**Haloferax volcanii leuC (3-isopropylmalate dehydratase large subunit)**

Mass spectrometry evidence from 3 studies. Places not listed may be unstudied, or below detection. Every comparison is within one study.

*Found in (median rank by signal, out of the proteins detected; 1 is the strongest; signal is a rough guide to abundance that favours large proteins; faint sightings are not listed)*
- cultured cells: #470 of 2100 (2 studies, 440 to 500)

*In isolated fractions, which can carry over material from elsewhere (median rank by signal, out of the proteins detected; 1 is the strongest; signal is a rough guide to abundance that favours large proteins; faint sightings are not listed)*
- cultured cells, soluble fraction: #130 of 2200 (1 study)
- cultured cells, membranes: #290 of 2200 (1 study)